Title: Gallus gallus Uncharacterized protein (AGA) [F1NQI0]

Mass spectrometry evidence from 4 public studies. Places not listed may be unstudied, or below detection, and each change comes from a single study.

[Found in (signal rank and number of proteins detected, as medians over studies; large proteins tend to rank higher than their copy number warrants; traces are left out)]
  liver  no. 2700 of 5300 (1 study)
  chondrogenic micromass culture  no. 3700 of 5900 (1 study)
  brain  no. 3900 of 6300 (1 study)

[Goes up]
  chondrogenic micromass cultures from chicken embryonic limb bud chondroprogenitor cells; day 15 vs day 1 of chondrogenic culture: 4.7-fold (n=3)
  chondrogenic micromass cultures from chicken embryonic limb bud chondroprogenitor cells; day 6 vs day 1 of chondrogenic culture: 3.3-fold (n=3)

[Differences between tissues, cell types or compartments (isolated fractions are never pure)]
  Gallus gallus embryo cells; migrasomes (trypsin) vs cell body: 2.8-fold higher (n=2)